PCM1 (Pericentriolar material 1) in Sus scrofa

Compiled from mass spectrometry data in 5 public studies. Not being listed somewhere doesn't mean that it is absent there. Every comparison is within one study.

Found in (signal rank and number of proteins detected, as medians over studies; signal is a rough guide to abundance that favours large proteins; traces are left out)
- pancreatic ductal organoids; #1300 of 8300 (1 study)
- granulosa cells; #1400 of 3100 (1 study)
- anterior pituitary cells; #2900 of 6400 (1 study)
- lung; #3000 of 4600 (1 study)
- longissimus dorsi muscle; #3200 of 5100 (1 study)